## Mesocricetus auratus Gstk1 (Glutathione S-transferase kappa)

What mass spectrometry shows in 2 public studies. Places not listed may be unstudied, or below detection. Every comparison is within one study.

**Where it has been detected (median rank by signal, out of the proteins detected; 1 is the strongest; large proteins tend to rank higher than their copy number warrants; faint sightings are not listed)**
- inferior colliculus	no. 1200 of 5000 (1 study)
- BHK-21 cells	no. 1800 of 7000 (1 study)

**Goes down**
- 4 °C cold exposure vs 37 °C — hamster BHK-21 fibroblast cells — 1.5x (n=4)